MRPL53 Mitochondrial ribosomal protein L53, Chlorocebus sabaeus [A0A0D9RSW1]

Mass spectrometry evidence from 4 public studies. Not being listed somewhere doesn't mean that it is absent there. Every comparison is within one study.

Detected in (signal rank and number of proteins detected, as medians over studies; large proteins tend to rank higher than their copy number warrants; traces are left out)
• Vero E6 cells — rank 1600 of 5100 (2 studies, 950 to 2300)
• Vero E6 cells (Chlorocebus sabaeus with Severe acute respiratory syndrome coronavirus 2) — rank 2100 of 4400 (3 studies, 1400 to 2500)
• COS-7 cells — rank 3100 of 7900 (1 study)